# RPRD1A (Regulation of nuclear pre-mRNA domain containing 1A) in Chlorocebus sabaeus

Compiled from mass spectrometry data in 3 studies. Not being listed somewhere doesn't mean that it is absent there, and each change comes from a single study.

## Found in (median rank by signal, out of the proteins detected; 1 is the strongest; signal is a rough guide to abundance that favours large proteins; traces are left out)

  COS-7 cells — no. 2700 of 7900 (1 study)
  Vero E6 cells (Chlorocebus sabaeus with Severe acute respiratory syndrome coronavirus 2) — no. 2400 of 5300 (2 studies, 1900 to 2900)
  Vero E6 cells — no. 3000 of 6100 (1 study)